# Proteins in uninfected human A549 cells expressing ACE2 and TMPRSS2, 12 hours after mock treatment [1-284 of 2849]

A549 is a human lung adenocarcinoma cell line. This derivative was engineered to express ACE2, the SARS-CoV-2 receptor, and TMPRSS2, the host protease that primes the viral spike. These cells were the uninfected control in an experiment comparing two SARS-CoV-2 lineages, and whole cells were lysed 12 hours after the mock step.

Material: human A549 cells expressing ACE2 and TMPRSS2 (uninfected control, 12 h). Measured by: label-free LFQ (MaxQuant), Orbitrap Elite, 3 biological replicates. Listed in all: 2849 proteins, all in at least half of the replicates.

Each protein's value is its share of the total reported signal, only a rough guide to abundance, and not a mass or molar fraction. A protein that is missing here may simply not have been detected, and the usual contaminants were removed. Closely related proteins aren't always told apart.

1. ACTB – Actin, cytoplasmic 1 [P60709]  29000 ppm
2. PKM – Pyruvate kinase PKM [P14618]  25000 ppm
3. AKR1B10 – Aldo-keto reductase family 1 member B10 [O60218]  20000 ppm
4. GAPDH – Glyceraldehyde-3-phosphate dehydrogenase [P04406]  19000 ppm
5. ALDH1A1 – Aldehyde dehydrogenase 1A1 [P00352]  18000 ppm
6. ANXA2/ANXA2P2 – Annexin A2 [P07355]  17000 ppm
7. KRT18 – Keratin, type I cytoskeletal 18 [P05783]  16000 ppm
8. FLNA – Filamin-A [Q60FE5]  13000 ppm
9. AKR1C1 – Aldo-keto reductase family 1 member C1 [Q04828]  12000 ppm
10. HSP90AA1 – Heat shock protein HSP 90-alpha [P07900]  12000 ppm
11. EEF1A1/EEF1A1P5 – Elongation factor 1-alpha 1 [P68104]  12000 ppm
12. VIM – Vimentin [P08670]  12000 ppm
13. PLEC – Plectin [Q15149]  11000 ppm
14. TUBA1B – Tubulin alpha-1B chain [P68363]  11000 ppm
15. AHNAK – Neuroblast differentiation-associated protein AHNAK [Q09666]  11000 ppm
16. ACTN4 – Alpha-actinin-4 [O43707]  11000 ppm
17. TUBB4B – Tubulin beta-4B chain [P68371]  10000 ppm
18. ENO1 – Alpha-enolase [P06733]  10000 ppm
19. HSPA8 – Heat shock cognate 71 kDa protein [P11142]  9900 ppm
20. G6PD – Glucose-6-phosphate 1-dehydrogenase [P11413]  9200 ppm
21. FLNB – Filamin-B [O75369]  8800 ppm
22. LDHA – L-lactate dehydrogenase A chain [P00338]  8600 ppm
23. H4C1 – Histone H4 [P62805]  8300 ppm
24. PGK1 – Phosphoglycerate kinase 1 [P00558]  7500 ppm
25. ALDOA – Fructose-bisphosphate aldolase A [P04075]  7300 ppm
26. ANXA1 – Annexin A1 [P04083]  7200 ppm
27. AKR1B1 – Aldo-keto reductase family 1 member B1 [P15121]  6900 ppm
28. TKT – Transketolase [P29401]  6800 ppm
29. HSP90AB1 – Heat shock protein HSP 90-beta [P08238]  6500 ppm
30. PPIA – Peptidyl-prolyl cis-trans isomerase A [P62937]  6000 ppm
31. HSPD1 – 60 kDa heat shock protein, mitochondrial [P10809]  6000 ppm
32. MYH9 – Myosin-9 [P35579]  5900 ppm
33. NME2 – Nucleoside diphosphate kinase B [P22392]  5800 ppm
34. CLTC – Clathrin heavy chain 1 [Q00610]  5500 ppm
35. PRDX1 – Peroxiredoxin-1 [Q06830]  5400 ppm
36. PFN1 – Profilin-1 [P07737]  5400 ppm
37. EEF2 – Elongation factor 2 [P13639]  5100 ppm
38. TPI1 – Triosephosphate isomerase [P60174]  5100 ppm
39. AKR1C3 – Aldo-keto reductase family 1 member C3 [P42330]  5000 ppm
40. GPI – Glucose-6-phosphate isomerase [P06744]  4900 ppm
41. UGDH – UDP-glucose 6-dehydrogenase [O60701]  4700 ppm
42. FASN – Fatty acid synthase [P49327]  4700 ppm
43. H2BC13/H2BC14/H2BC15/… – Histone H2B type 1-L [Q99880]  4700 ppm
44. LDHB – L-lactate dehydrogenase B chain [P07195]  4100 ppm
45. EIF4A1 – Eukaryotic initiation factor 4A-I [P60842]  4100 ppm
46. LMNA – Prelamin-A/C [P02545]  3800 ppm
47. ALDH3A1 – Aldehyde dehydrogenase, dimeric NADP-preferring [P30838]  3700 ppm
48. H2AC20/H2AC18/H2AC14/… – Histone H2A type 2-C [Q16777]  3600 ppm
49. PGD – 6-phosphogluconate dehydrogenase, decarboxylating [P52209]  3500 ppm
50. GSTP1 – Glutathione S-transferase P [P09211]  3500 ppm
51. TUBB – Tubulin beta chain [P07437]  3400 ppm
52. ACLY – ATP-citrate synthase [P53396]  3400 ppm
53. ATP5F1B – ATP synthase F(1) complex subunit beta, mitochondrial [P06576]  3400 ppm
54. CSE1L – Exportin-2 [P55060]  3200 ppm
55. HSPA1B/HSPA1A – Heat shock 70 kDa protein 1B [P0DMV9]  3200 ppm
56. VCP – Transitional endoplasmic reticulum ATPase [P55072]  3100 ppm
57. CFL1 – Cofilin-1 [P23528]  3100 ppm
58. RPS3 – Small ribosomal subunit protein uS3 [P23396]  2800 ppm
59. SPTAN1 – Spectrin alpha chain, non-erythrocytic 1 [Q13813]  2800 ppm
60. HSPA9 – Stress-70 protein, mitochondrial [P38646]  2700 ppm
61. YWHAZ – 14-3-3 protein zeta/delta [P63104]  2700 ppm
62. TXN – Thioredoxin [P10599]  2700 ppm
63. RPSA – Small ribosomal subunit protein uS2 [P08865]  2600 ppm
64. MDH2 – Malate dehydrogenase, mitochondrial [P40926]  2600 ppm
65. HSPA5 – Endoplasmic reticulum chaperone BiP [P11021]  2500 ppm
66. DYNC1H1 – Cytoplasmic dynein 1 heavy chain 1 [Q14204]  2500 ppm
67. EIF5A/EIF5AL1 – Eukaryotic translation initiation factor 5A-1 [P63241]  2300 ppm
68. NPM1 – Nucleophosmin [P06748]  2300 ppm
69. EEF1G – Elongation factor 1-gamma [P26641]  2300 ppm
70. CCT2 – T-complex protein 1 subunit beta [P78371]  2300 ppm
71. HNRNPK – Heterogeneous nuclear ribonucleoprotein K [P61978]  2300 ppm
72. P4HB – Protein disulfide-isomerase [P07237]  2300 ppm
73. SPTBN1 – Spectrin beta chain, non-erythrocytic 1 [Q01082]  2200 ppm
74. ATP5F1A – ATP synthase F(1) complex subunit alpha, mitochondrial [P25705]  2200 ppm
75. HNRNPA2B1 – Heterogeneous nuclear ribonucleoproteins A2/B1 [P22626]  2200 ppm
76. ANXA5 – Annexin A5 [P08758]  2200 ppm
77. RPL4 – Large ribosomal subunit protein uL4 [P36578]  2100 ppm
78. MYOF – Myoferlin [Q9NZM1]  2100 ppm
79. IQGAP1 – Ras GTPase-activating-like protein IQGAP1 [P46940]  2100 ppm
80. HSP90B1 – Endoplasmin [P14625]  2100 ppm
81. RAN – GTP-binding nuclear protein Ran [P62826]  2000 ppm
82. TGM2 – Protein-glutamine gamma-glutamyltransferase 2 [P21980]  2000 ppm
83. CCT3 – T-complex protein 1 subunit gamma [P49368]  1900 ppm
84. VDAC1 – Non-selective voltage-gated ion channel VDAC1 [P21796]  1900 ppm
85. AHCY – Adenosylhomocysteinase [P23526]  1900 ppm
86. AKR1C2 – Aldo-keto reductase family 1 member C2 [P52895]  1900 ppm
87. NQO1 – NAD(P)H dehydrogenase [quinone] 1 [P15559]  1900 ppm
88. LGALS1 – Galectin-1 [P09382]  1900 ppm
89. PRKDC – DNA-dependent protein kinase catalytic subunit [P78527]  1900 ppm
90. SLC3A2 – Amino acid transporter heavy chain SLC3A2 [P08195]  1800 ppm
91. KPNB1 – Importin subunit beta-1 [Q14974]  1800 ppm
92. RPLP0/RPLP0P6 – Large ribosomal subunit protein uL10 [P05388]  1800 ppm
93. HSPB1 – Heat shock protein beta-1 [P04792]  1800 ppm
94. TAGLN2 – Transgelin-2 [P37802]  1800 ppm
95. DHX9 – ATP-dependent RNA helicase A [Q08211]  1800 ppm
96. PGAM1 – Phosphoglycerate mutase 1 [P18669]  1800 ppm
97. DPYSL2 – Dihydropyrimidinase-related protein 2 [Q16555]  1800 ppm
98. CCT8 – T-complex protein 1 subunit theta [P50990]  1700 ppm
99. TXNRD1 – Thioredoxin reductase 1, cytoplasmic [Q16881]  1700 ppm
100. GDI2 – Rab GDP dissociation inhibitor beta [P50395]  1700 ppm
101. TLN1 – Talin-1 [Q9Y490]  1700 ppm
102. HSPE1 – 10 kDa heat shock protein, mitochondrial [P61604]  1700 ppm
103. ACTN1 – Alpha-actinin-1 [P12814]  1600 ppm
104. AHNAK2 – Protein AHNAK2 [Q8IVF2]  1600 ppm
105. HNRNPC – Heterogeneous nuclear ribonucleoproteins C1/C2 [G3V4C1]  1600 ppm
106. LRPPRC – Leucine-rich PPR motif-containing protein, mitochondrial [P42704]  1600 ppm
107. SLC25A6 – ADP/ATP translocase 3 [P12236]  1600 ppm
108. CANX – Calnexin [P27824]  1600 ppm
109. EEF1D – Elongation factor 1-delta [P29692]  1600 ppm
110. UCHL1 – Ubiquitin carboxyl-terminal hydrolase isozyme L1 [P09936]  1500 ppm
111. VCL – Vinculin [P18206]  1500 ppm
112. PFKP – ATP-dependent 6-phosphofructokinase, platelet type [Q01813]  1500 ppm
113. PYGB – Glycogen phosphorylase, brain form [P11216]  1500 ppm
114. PABPC1/PABPC3 – Polyadenylate-binding protein 1 [P11940]  1500 ppm
115. RACK1 – Small ribosomal subunit protein RACK1 [P63244]  1500 ppm
116. XRCC6 – X-ray repair cross-complementing protein 6 [P12956]  1500 ppm
117. HNRNPU – Heterogeneous nuclear ribonucleoprotein U [Q00839]  1500 ppm
118. RPS13 – Small ribosomal subunit protein uS15 [P62277]  1500 ppm
119. UBA1 – Ubiquitin-like modifier-activating enzyme 1 [P22314]  1400 ppm
120. RPL7 – Large ribosomal subunit protein uL30 [P18124]  1400 ppm
121. MSN – Moesin [P26038]  1400 ppm
122. HNRNPA1/HNRNPA1L2 – Heterogeneous nuclear ribonucleoprotein A1 [P09651]  1400 ppm
123. ANXA4 – Annexin A4 [P09525]  1400 ppm
124. LRRC59 – Leucine-rich repeat-containing protein 59 [Q96AG4]  1400 ppm
125. RPS8 – Small ribosomal subunit protein eS8 [P62241]  1400 ppm
126. DDX5 – Probable ATP-dependent RNA helicase DDX5 [P17844]  1300 ppm
127. RPL10A – Large ribosomal subunit protein uL1 [P62906]  1300 ppm
128. PPIB – Peptidyl-prolyl cis-trans isomerase B [P23284]  1300 ppm
129. HMGB1 – High mobility group protein B1 [P09429]  1300 ppm
130. CCT4 – T-complex protein 1 subunit delta [P50991]  1300 ppm
131. CCT5 – T-complex protein 1 subunit epsilon [P48643]  1300 ppm
132. PTBP1 – Polypyrimidine tract-binding protein 1 [P26599]  1300 ppm
133. PRDX6 – Peroxiredoxin-6 [P30041]  1300 ppm
134. NAP1L1 – Nucleosome assembly protein 1-like 1 [P55209]  1300 ppm
135. AKR1A1 – Aldo-keto reductase family 1 member A1 [P14550]  1200 ppm
136. RPL27 – Large ribosomal subunit protein eL27 [P61353]  1200 ppm
137. RPL12 – Large ribosomal subunit protein uL11 [P30050]  1200 ppm
138. PLS3 – Plastin-3 [P13797]  1200 ppm
139. PCBP1 – Poly(rC)-binding protein 1 [Q15365]  1200 ppm
140. H2BC21/H2BC3/H2BC17/… – Histone H2B type 2-E [Q16778]  1200 ppm
141. STIP1 – Stress-induced-phosphoprotein 1 [P31948]  1200 ppm
142. RPS16 – Small ribosomal subunit protein uS9 [P62249]  1200 ppm
143. SYNCRIP – Heterogeneous nuclear ribonucleoprotein Q [O60506]  1200 ppm
144. RPL23 – Large ribosomal subunit protein uL14 [P62829]  1100 ppm
145. PDIA6 – Protein disulfide-isomerase A6 [Q15084]  1100 ppm
146. TPM3 – Tropomyosin alpha-3 chain [A0A087WWU8]  1100 ppm
147. HSPA4 – Heat shock 70 kDa protein 4 [P34932]  1100 ppm
148. CCT7 – T-complex protein 1 subunit eta [Q99832]  1100 ppm
149. PHB1 – Prohibitin 1 [P35232]  1100 ppm
150. GANAB – Neutral alpha-glucosidase AB [Q14697]  1100 ppm
151. ATIC – Bifunctional purine biosynthesis protein ATIC [P31939]  1100 ppm
152. NCL – Nucleolin [P19338]  1100 ppm
153. TCP1 – T-complex protein 1 subunit alpha [P17987]  1100 ppm
154. CPS1 – Carbamoyl-phosphate synthase [ammonia], mitochondrial [P31327]  1100 ppm
155. HNRNPM – Heterogeneous nuclear ribonucleoprotein M [P52272]  1100 ppm
156. NPEPPS – Puromycin-sensitive aminopeptidase [P55786]  1100 ppm
157. CAND1 – Cullin-associated NEDD8-dissociated protein 1 [Q86VP6]  1000 ppm
158. XRCC5 – X-ray repair cross-complementing protein 5 [P13010]  1000 ppm
159. RPS27A/UBC/UBB – Ubiquitin-ribosomal protein eS31 fusion protein [P62979]  1000 ppm
160. S100A4 – Protein S100-A4 [P26447]  1000 ppm
161. RPN1 – Dolichyl-diphosphooligosaccharide--protein glycosyltransferase subunit 1 [P04843]  1000 ppm
162. PA2G4 – Proliferation-associated protein 2G4 [Q9UQ80]  1000 ppm
163. TALDO1 – Transaldolase [P37837]  1000 ppm
164. G3BP1 – Ras GTPase-activating protein-binding protein 1 [Q13283]  990 ppm
165. RPL17 – Large ribosomal subunit protein uL22 [P18621]  990 ppm
166. CAPN2 – Calpain-2 catalytic subunit [P17655]  980 ppm
167. PPP2R1A – Serine/threonine-protein phosphatase 2A 65 kDa regulatory subunit A alpha isoform [P30153]  970 ppm
168. PHB2 – Prohibitin-2 [Q99623]  970 ppm
169. SET – Protein SET [Q01105]  960 ppm
170. NACA – Nascent polypeptide-associated complex subunit alpha [Q13765]  950 ppm
171. VDAC2 – Non-selective voltage-gated ion channel VDAC2 [P45880]  950 ppm
172. RPLP2 – Large ribosomal subunit protein P2 [P05387]  940 ppm
173. RPS19 – Small ribosomal subunit protein eS19 [P39019]  940 ppm
174. CCT6A – T-complex protein 1 subunit zeta [P40227]  930 ppm
175. ATP2A2 – Sarcoplasmic/endoplasmic reticulum calcium ATPase 2 [P16615]  920 ppm
176. GOT2 – Aspartate aminotransferase, mitochondrial [P00505]  920 ppm
177. CTSD – Cathepsin D [P07339]  920 ppm
178. RPS25 – Small ribosomal subunit protein eS25 [P62851]  910 ppm
179. C1QBP – Complement component 1 Q subcomponent-binding protein, mitochondrial [Q07021]  910 ppm
180. RPS9 – Small ribosomal subunit protein uS4 [P46781]  910 ppm
181. MAP1B – Microtubule-associated protein 1B [P46821]  890 ppm
182. RPS4X – Small ribosomal subunit protein eS4, X isoform [P62701]  890 ppm
183. ITGB1 – Integrin beta-1 [P05556]  890 ppm
184. HNRNPL – Heterogeneous nuclear ribonucleoprotein L [P14866]  890 ppm
185. RPS17 – Small ribosomal subunit protein eS17 [P08708]  890 ppm
186. HNRNPH1 – Heterogeneous nuclear ribonucleoprotein H [P31943]  880 ppm
187. CBR1 – Carbonyl reductase [NADPH] 1 [P16152]  870 ppm
188. SLC25A5 – ADP/ATP translocase 2 [P05141]  870 ppm
189. RPL7A – Large ribosomal subunit protein eL8 [P62424]  870 ppm
190. HSPH1 – Heat shock protein 105 kDa [Q92598]  870 ppm
191. IPO7 – Importin-7 [O95373]  860 ppm
192. CLIC1 – Chloride intracellular channel protein 1 [O00299]  860 ppm
193. RPS2 – Small ribosomal subunit protein uS5 [P15880]  850 ppm
194. PPA1 – Inorganic pyrophosphatase [Q15181]  850 ppm
195. MATR3 – Matrin-3 [P43243]  850 ppm
196. MTHFD1 – C-1-tetrahydrofolate synthase, cytoplasmic [P11586]  850 ppm
197. DDX21 – Nucleolar RNA helicase 2 [Q9NR30]  850 ppm
198. PRDX3 – Thioredoxin-dependent peroxide reductase, mitochondrial [P30048]  840 ppm
199. EIF3A – Eukaryotic translation initiation factor 3 subunit A [Q14152]  830 ppm
200. SNU13 – NHP2-like protein 1 [P55769]  830 ppm
201. DDX3X – ATP-dependent RNA helicase DDX3X [O00571]  830 ppm
202. GSR – Glutathione reductase, mitochondrial [P00390]  830 ppm
203. SOD1 – Superoxide dismutase [Cu-Zn] [P00441]  820 ppm
204. FKBP4 – Peptidyl-prolyl cis-trans isomerase FKBP4 [Q02790]  820 ppm
205. RTN4 – Reticulon-4 [Q9NQC3]  810 ppm
206. RPS10 – Small ribosomal subunit protein eS10 [P46783]  810 ppm
207. RPL22 – Large ribosomal subunit protein eL22 [P35268]  800 ppm
208. ARHGDIA – Rho GDP-dissociation inhibitor 1 [P52565]  800 ppm
209. SLC25A3 – Solute carrier family 25 member 3 [Q00325]  800 ppm
210. RPS12 – Small ribosomal subunit protein eS12 [P25398]  800 ppm
211. RPS7 – Small ribosomal subunit protein eS7 [P62081]  800 ppm
212. PDIA3 – Protein disulfide-isomerase A3 [P30101]  790 ppm
213. SND1 – Staphylococcal nuclease domain-containing protein 1 [Q7KZF4]  790 ppm
214. CACYBP – Calcyclin-binding protein [Q9HB71]  790 ppm
215. AARS1 – Alanine--tRNA ligase, cytoplasmic [P49588]  790 ppm
216. PCBP2 – Poly(rC)-binding protein 2 [Q15366]  790 ppm
217. PSMD11 – 26S proteasome non-ATPase regulatory subunit 11 [O00231]  780 ppm
218. KYNU – Kynureninase [Q16719]  780 ppm
219. MDH1 – Malate dehydrogenase, cytoplasmic [P40925]  780 ppm
220. PARK7 – Parkinson disease protein 7 [Q99497]  770 ppm
221. RPS3A – Small ribosomal subunit protein eS1 [P61247]  770 ppm
222. RPS20 – Small ribosomal subunit protein uS10 [P60866]  760 ppm
223. EHD1 – EH domain-containing protein 1 [Q9H4M9]  760 ppm
224. PCNA – Proliferating cell nuclear antigen [P12004]  760 ppm
225. PSMA7 – Proteasome subunit alpha type-7 [O14818]  750 ppm
226. TUFM – Elongation factor Tu, mitochondrial [P49411]  750 ppm
227. RPN2 – Dolichyl-diphosphooligosaccharide--protein glycosyltransferase subunit 2 [P04844]  750 ppm
228. SFPQ – Splicing factor, proline- and glutamine-rich [P23246]  750 ppm
229. IMPDH2 – Inosine-5'-monophosphate dehydrogenase 2 [P12268]  750 ppm
230. EIF2S3/EIF2S3B – Eukaryotic translation initiation factor 2 subunit 3 [P41091]  730 ppm
231. EEF1B2 – Elongation factor 1-beta [P24534]  720 ppm
232. EIF4G1 – Eukaryotic translation initiation factor 4 gamma 1 [Q04637]  720 ppm
233. MYL12A/MYL12B/MYL9 – Myosin regulatory light chain 12A [P19105]  720 ppm
234. SHMT2 – Serine hydroxymethyltransferase, mitochondrial [P34897]  720 ppm
235. EIF3B – Eukaryotic translation initiation factor 3 subunit B [P55884]  720 ppm
236. EZR – Ezrin [P15311]  710 ppm
237. DDX39B – Spliceosome RNA helicase DDX39B [Q13838]  710 ppm
238. RAB10 – Ras-related protein Rab-10 [P61026]  700 ppm
239. PDIA4 – Protein disulfide-isomerase A4 [P13667]  700 ppm
240. WDR1 – WD repeat-containing protein 1 [O75083]  700 ppm
241. GCN1 – Stalled ribosome sensor GCN1 [Q92616]  700 ppm
242. HNRNPA3 – Heterogeneous nuclear ribonucleoprotein A3 [P51991]  690 ppm
243. MVP – Major vault protein [Q14764]  690 ppm
244. ILF3 – Interleukin enhancer-binding factor 3 [Q12906]  680 ppm
245. ILF2 – Interleukin enhancer-binding factor 2 [Q12905]  680 ppm
246. LTA4H – Leukotriene A-4 hydrolase [P09960]  680 ppm
247. CAVIN1 – Caveolae-associated protein 1 [Q6NZI2]  680 ppm
248. GLS – Glutaminase kidney isoform, mitochondrial [O94925]  680 ppm
249. RPS14 – Small ribosomal subunit protein uS11 [P62263]  670 ppm
250. IARS1 – Isoleucine--tRNA ligase, cytoplasmic [P41252]  670 ppm
251. PRPF8 – Pre-mRNA-processing-splicing factor 8 [Q6P2Q9]  670 ppm
252. RPS15A – Small ribosomal subunit protein uS8 [P62244]  660 ppm
253. PEBP1 – Phosphatidylethanolamine-binding protein 1 [P30086]  660 ppm
254. IMMT – MICOS complex subunit MIC60 [Q16891]  660 ppm
255. CSTB – Cystatin-B [P04080]  660 ppm
256. COPA – Coatomer subunit alpha [P53621]  660 ppm
257. FSCN1 – Fascin [Q16658]  650 ppm
258. RPL38 – Large ribosomal subunit protein eL38 [P63173]  650 ppm
259. RPL6 – Large ribosomal subunit protein eL6 [Q02878]  650 ppm
260. RPS18 – Small ribosomal subunit protein uS13 [P62269]  640 ppm
261. ARF1/ARF3 – ADP-ribosylation factor 1 [P84077]  640 ppm
262. RPL9 – Large ribosomal subunit protein uL6 [P32969]  640 ppm
263. RARS1 – Arginine--tRNA ligase, cytoplasmic [P54136]  640 ppm
264. TFRC – Transferrin receptor protein 1 [P02786]  630 ppm
265. XPO1 – Exportin-1 [O14980]  630 ppm
266. UQCRC2 – Cytochrome b-c1 complex subunit 2, mitochondrial [P22695]  630 ppm
267. PNP – Purine nucleoside phosphorylase [P00491]  620 ppm
268. EPRS1 – Bifunctional glutamate/proline--tRNA ligase [P07814]  620 ppm
269. GLRX3 – Glutaredoxin-3 [O76003]  620 ppm
270. SNRNP200 – U5 small nuclear ribonucleoprotein 200 kDa helicase [O75643]  620 ppm
271. RPL11 – Large ribosomal subunit protein uL5 [P62913]  620 ppm
272. CAD – Multifunctional protein CAD [P27708]  610 ppm
273. RPL3 – Large ribosomal subunit protein uL3 [P39023]  610 ppm
274. NONO – Non-POU domain-containing octamer-binding protein [Q15233]  610 ppm
275. ANXA3 – Annexin A3 [P12429]  610 ppm
276. CAPNS1 – Calpain small subunit 1 [P04632]  610 ppm
277. H3-3A/H3-4 – Histone H3.3 [P84243]  610 ppm
278. S100A10 – Protein S100-A10 [P60903]  610 ppm
279. CS – Citrate synthase, mitochondrial [O75390]  610 ppm
280. MIF – Macrophage migration inhibitory factor [P14174]  610 ppm
281. PRDX4 – Peroxiredoxin-4 [Q13162]  600 ppm
282. RPS11 – Small ribosomal subunit protein uS17 [P62280]  600 ppm
283. TRIM28 – Transcription intermediary factor 1-beta [Q13263]  600 ppm
284. YBX1 – Y-box-binding protein 1 [P67809]  590 ppm

Alongside cytoskeletal, glycolytic and chaperone proteins, the top of the list holds several aldo-keto reductases (AKR1B10, AKR1C1, AKR1C3) and ALDH1A1 and ALDH3A1. These detoxifying enzymes are characteristically abundant in A549 cells, which have constitutively active NRF2 signalling. Keratin 18 ranks high, in keeping with the epithelial origin of the line.